Bzw1 (eIF5-mimic protein 2), Mus musculus (entries 1 to 206 of 413)

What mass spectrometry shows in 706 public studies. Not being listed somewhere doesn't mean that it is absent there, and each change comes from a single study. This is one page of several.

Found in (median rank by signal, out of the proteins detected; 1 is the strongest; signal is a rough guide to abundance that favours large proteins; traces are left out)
* embryo head: rank 260 of 7400 (1 study)
* granulosa cells: rank 180 of 3200 (1 study)
* somites: rank 280 of 7500 (1 study)
* anterior presomitic mesoderm: rank 280 of 7500 (1 study)
* posterior presomitic mesoderm: rank 300 of 7400 (1 study)
* cortical astrocytes: rank 320 of 6500 (1 study)
* N9 microglia: rank 320 of 6300 (1 study)
* lymph node T cells: rank 370 of 7000 (1 study)
* spermatocytes: rank 380 of 7000 (1 study)
* spinal cord stem cell cultures: rank 320 of 4900 (1 study)
* C2C12 cells: rank 370 of 6100 (2 studies, 360 to 380)
* head: rank 370 of 5800 (1 study)
* tenocytes: rank 380 of 6200 (1 study)
* lens fiber cells: rank 240 of 2300 (1 study)
* Th2 cells: rank 430 of 7200 (2 studies, 230 to 620)
* cardiac outflow tract: rank 400 of 6200 (1 study)
* activated splenocytes: rank 370 of 5000 (1 study)
* spinal cord neural stem cells: rank 380 of 5400 (1 study)
* LLC cells: rank 410 of 5500 (1 study)
* B16-F10 cells: rank 480 of 7400 (1 study)
* spermatogonia: rank 430 of 5900 (2 studies, 390 to 470)
* pancreatic epithelial cells: rank 410 of 5400 (1 study)
* neocortex: rank 410 of 5100 (1 study)
* pluripotent stem cells: rank 480 of 7000 (1 study)
* cortical projection neurons: rank 220 of 1400 (1 study)
* immortalized macrophages: rank 350 of 3400 (2 studies, 230 to 480)
* B16 cells: rank 450 of 5600 (1 study)
* T-cell blasts: rank 390 of 4100 (1 study)
* blood progenitor cells: rank 550 of 8300 (1 study)
* NSC-34 cells: rank 480 of 6300 (1 study)
* cortical neurons (Mus musculus with West Nile virus): rank 430 of 4800 (1 study)
* natural killer cells: rank 420 of 4600 (1 study)
* ML-1 cells: rank 530 of 7000 (1 study)
* embryonic cerebral cortex: rank 500 of 6200 (2 studies, 480 to 530)
* embryonic stem cells: rank 460 of 4900 (26 studies, middle half 360 to 700)
* LM3 cells: rank 510 of 5800 (1 study)
* MH22a cells: rank 540 of 6300 (1 study)
* cytotoxic T cells: rank 590 of 6600 (5 studies, 330 to 720)
* MEF cells: rank 530 of 5100 (1 study)
* hematopoietic progenitor cells: rank 620 of 6600 (1 study)
* CD8+ T cells: rank 610 of 6500 (15 studies, middle half 540 to 840)
* thymus: rank 680 of 7800 (3 studies, 440 to 690)
* NIH-3T3 cells: rank 500 of 4300 (9 studies, middle half 370 to 580)
* lung fibroblasts: rank 650 of 7100 (1 study)
* AML12 cells: rank 500 of 4100 (3 studies, 480 to 770)
* reticulocytes: rank 350 of 2000 (1 study)
* BMA3.1A7 cells: rank 590 of 5500 (1 study)
* fibroblasts: rank 640 of 6400 (2 studies, 290 to 980)
* leukemia stem cells: rank 620 of 6100 (2 studies, 540 to 700)
* embryonic fibroblasts: rank 570 of 5000 (25 studies, middle half 460 to 760)
* primary neurons: rank 780 of 9200 (1 study)
* spleen B cells: rank 630 of 5900 (2 studies, 590 to 670)
* pancreatic cancer organoids: rank 590 of 5100 (1 study)
* B cells: rank 640 of 6000 (3 studies, 170 to 720)
* paw skin: rank 700 of 6900 (2 studies, 620 to 780)
* inhibitory forebrain neurons: rank 520 of 3800 (1 study)
* Hoxb8 progenitor cells: rank 600 of 4800 (1 study)
* Pfa1 cells: rank 550 of 4100 (1 study)
* CD4+ T cells: rank 680 of 6100 (9 studies, middle half 550 to 730)
* lung adenocarcinoma cells: rank 640 of 5500 (1 study)
* neural progenitor cells: rank 420 of 2400 (3 studies, 200 to 610)
* tail tendon: rank 420 of 2300 (1 study)
* midbrain: rank 630 of 5100 (1 study)
* circle of Willis: rank 560 of 4000 (1 study)
* preosteoclasts: rank 680 of 5600 (1 study)
* gastric epithelial cells: rank 600 of 4400 (1 study)
* ovary: rank 760 of 6900 (2 studies, 520 to 1000)
* skin fibroblasts: rank 670 of 5400 (1 study)
* CLU177 cells: rank 590 of 4100 (1 study)
* bone marrow monocytes: rank 600 of 4100 (1 study)
* naive CD4+ T cells: rank 550 of 3500 (4 studies, 280 to 710)
* calvaria: rank 640 of 4600 (1 study)
* forearm bone: rank 760 of 6400 (1 study)
* KPK cells: rank 580 of 3700 (1 study)
* BV-2 cells: rank 740 of 6000 (5 studies, 450 to 890)
* peripheral nerve: rank 520 of 2900 (1 study)
* testis: rank 720 of 5500 (8 studies, middle half 610 to 890)
* femur: rank 770 of 6200 (1 study)
* bone marrow neutrophils: rank 600 of 3700 (4 studies, 480 to 1800)
* iKras PDAC cells: rank 700 of 5100 (1 study)
* lens: rank 550 of 3100 (2 studies, 240 to 850)
* J774A.1 cells: rank 770 of 5900 (1 study)
* colon (Mus musculus with Citrobacter rodentium): rank 690 of 4700 (1 study)
* spinal cord macrophages: rank 920 of 8400 (1 study)
* MutuDC cells: rank 820 of 6400 (1 study)
* blood basophils: rank 620 of 3700 (1 study)
* pelvis: rank 810 of 6100 (1 study)
* activated B cells: rank 910 of 7800 (2 studies, 450 to 1400)
* liver sinusoidal endothelial cells: rank 840 of 6500 (1 study)
* preMegE bone marrow progenitors: rank 680 of 4200 (1 study)
* bEnd.3 cells: rank 760 of 5300 (2 studies, 720 to 810)
* preCFU-E bone marrow progenitors: rank 700 of 4400 (1 study)
* MPC3 cells: rank 540 of 2500 (1 study)
* AML cells: rank 800 of 5600 (1 study)
* CT26 cells: rank 490 of 2100 (1 study)
* marginal zone B cells: rank 750 of 4900 (1 study)
* hepatoma cells: rank 1000 of 8600 (1 study)
* splenic marginal zone B cells: rank 760 of 4900 (1 study)
* lung tumor-derived cells: rank 460 of 1800 (1 study)
* IMG microglial cells: rank 950 of 7700 (2 studies, 800 to 1100)
* cardiac endothelial cells: rank 500 of 2100 (1 study)
* pericytes: rank 770 of 5000 (1 study)
* RAW264.7 cells (Mus musculus with Streptococcus suis): rank 580 of 2800 (1 study)
* pre-B cells: rank 600 of 3000 (2 studies, 480 to 720)
* bone marrow pro/pre-B cells: rank 720 of 4200 (1 study)
* neural stem cells: rank 680 of 3600 (4 studies, 290 to 1100)
* Hepa 1-6 cells: rank 900 of 6100 (2 studies, 830 to 970)
* reprogrammed hepatocytes: rank 710 of 3800 (1 study)
* forebrain excitatory neurons: rank 790 of 4700 (1 study)
* naive CD8+ T cells: rank 800 of 4700 (2 studies, 640 to 970)
* nucleus pulposus: rank 760 of 4300 (1 study)
* orthotopic ovarian tumor: rank 360 of 930 (1 study)
* spleen: rank 930 of 6300 (12 studies, middle half 680 to 1200)
* lung tumor: rank 830 of 5000 (2 studies, 480 to 1200)
* T cells: rank 840 of 5100 (4 studies, 620 to 1200)
* retinal progenitor cells: rank 820 of 4700 (1 study)
* γδT17 cells: rank 930 of 6100 (1 study)
* RAW264.7 cells: rank 830 of 4900 (5 studies, 670 to 1200)
* muscle satellite cells: rank 620 of 2700 (1 study)
* ileum: rank 940 of 6100 (1 study)
* cortical neurons: rank 870 of 5200 (8 studies, middle half 600 to 1100)
* small cell lung cancer cells: rank 920 of 5700 (1 study)
* blastocyst: rank 790 of 4200 (5 studies, 700 to 2400)
* cancer-associated fibroblasts: rank 910 of 5500 (1 study)
* pancreas: rank 850 of 4800 (4 studies, 150 to 1200)
* C2C12 myoblasts: rank 520 of 1700 (1 study)
* Pfa1 embryonic fibroblasts: rank 550 of 1900 (1 study)
* gastruloids: rank 900 of 5000 (1 study)
* kidney medullary cells: rank 830 of 4200 (1 study)
* thalamus: rank 1200 of 8800 (1 study)
* cortex: rank 880 of 4600 (2 studies, 690 to 1100)
* submandibular gland: rank 810 of 3900 (1 study)
* stomach: rank 1200 of 7700 (3 studies, 1000 to 1800)
* neuroblastoma tumor: rank 1200 of 8200 (2 studies, 910 to 1500)
* distal colon: rank 1000 of 6000 (1 study)
* primary myoblasts: rank 960 of 5000 (2 studies, 890 to 1000)
* Ba/F3 cells: rank 950 of 4900 (3 studies, 660 to 1200)
* spleen T cells: rank 780 of 3300 (1 study)
* proximal colon: rank 1000 of 5900 (1 study)
* NCU10K cells: rank 820 of 3600 (1 study)
* immortalized bone marrow-derived macrophages: rank 980 of 5100 (3 studies, 420 to 2100)
* jejunum: rank 930 of 4500 (4 studies, 700 to 2400)
* microglia: rank 1000 of 5600 (10 studies, middle half 890 to 1300)
* kidney glomerulus: rank 1300 of 8800 (1 study)
* glomeruli: rank 1400 of 9700 (1 study)
* Paneth cells: rank 950 of 4600 (1 study)
* colon epithelial cells: rank 960 of 4700 (5 studies, 480 to 1600)
* bone marrow-derived macrophages: rank 920 of 4300 (12 studies, middle half 770 to 1100)
* cortical cultures: rank 920 of 4200 (1 study)
* peritoneal exudate cells: rank 980 of 4700 (1 study)
* back skin dermis: rank 620 of 1900 (1 study)
* induced regulatory T cells: rank 880 of 3800 (1 study)
* fetal liver HSPCs: rank 880 of 3800 (1 study)
* cultured microglia: rank 1200 of 7000 (1 study)
* large intestine: rank 1200 of 7300 (1 study)
* small intestine: rank 1100 of 6000 (2 studies, 1000 to 1200)
* CGR8 cells: rank 1100 of 6000 (1 study)
* intestinal organoids: rank 980 of 4600 (3 studies, 580 to 1300)
* bone marrow-derived dendritic cells (Mus musculus with Murine coronavirus): rank 730 of 2600 (1 study)
* gonadal white adipocytes: rank 1300 of 7600 (1 study)
* heart left ventricle: rank 1000 of 4600 (4 studies, 810 to 1800)
* KP-1 cells: rank 890 of 3600 (1 study)
* kidney tubules: rank 1200 of 6100 (2 studies, 940 to 1400)
* alveolar type 2 cells: rank 920 of 3700 (1 study)
* morula: rank 740 of 2400 (4 studies, 520 to 1200)
* bone marrow: rank 770 of 2600 (5 studies, 460 to 940)
* hepatocytes: rank 1200 of 6600 (3 studies, 800 to 2200)
* cortical cultures (Mus musculus with Human alphaherpesvirus 1): rank 980 of 4100 (1 study)
* lymph node fibroblastic reticular cells: rank 810 of 2800 (1 study)
* lung neutrophils: rank 980 of 4000 (2 studies, 820 to 1100)
* hippocampal neurons: rank 1300 of 7300 (2 studies, 1000 to 1600)
* adipose tissue: rank 1300 of 6500 (1 study)
* alveolar macrophages: rank 990 of 4000 (1 study)
* sublingual gland: rank 970 of 3900 (1 study)
* epididymal white adipose tissue: rank 1200 of 5500 (4 studies, 950 to 1500)
* muscle stem cells: rank 1200 of 5900 (2 studies, 750 to 1700)
* thoracic aorta: rank 1400 of 7900 (1 study)
* macrophages: rank 1200 of 5500 (2 studies, 960 to 1400)
* Paneth cells (Mus musculus with Salmonella enterica): rank 1100 of 4600 (1 study)
* Th17 cells: rank 1100 of 4600 (2 studies, 670 to 1500)
* visceral adipose tissue: rank 1300 of 6300 (2 studies, 630 to 1900)
* back skin: rank 960 of 3600 (1 study)
* lineage-negative bone marrow cells: rank 1000 of 4000 (1 study)
* colon: rank 950 of 3400 (11 studies, middle half 800 to 1300)
* podocytes: rank 1200 of 5500 (2 studies, 840 to 1600)
* gonadal adipose tissue: rank 1300 of 6400 (1 study)
* Hoxb8-FL cells: rank 830 of 2600 (1 study)
* Neuro-2a cells: rank 1200 of 5200 (4 studies, 720 to 1400)
* subcutaneous adipose tissue: rank 1300 of 6200 (2 studies, 660 to 1900)
* ear dermis: rank 730 of 2000 (1 study)
* mammary tumor cells: rank 880 of 2800 (2 studies, 660 to 1100)
* pancreatic cancer cells: rank 1400 of 7100 (1 study)
* 3T3-L1 adipocytes: rank 910 of 3000 (1 study)
* GT1-7 cells: rank 1000 of 3700 (1 study)
* saliva: rank 880 of 2700 (1 study)
* skin: rank 870 of 2600 (4 studies, 600 to 1200)
* cortico-hippocampal neurons: rank 1000 of 3800 (1 study)
* activated CD4+ T cells: rank 1200 of 4600 (2 studies, 870 to 1500)
* muscle: rank 1000 of 3500 (2 studies, 850 to 1200)
* forepaw: rank 1000 of 3500 (1 study)
* neural retina: rank 1400 of 6200 (2 studies)
* bone marrow-derived dendritic cells: rank 940 of 2900 (2 studies, 660 to 1200)
* dorsal root ganglion: rank 1600 of 7900 (3 studies, 950 to 1700)
* blood myeloid cells: rank 1400 of 6000 (1 study)
* small intestine epithelium: rank 1200 of 4200 (2 studies, 1100 to 1200)
* kidney: rank 1300 of 5100 (23 studies, middle half 940 to 1500)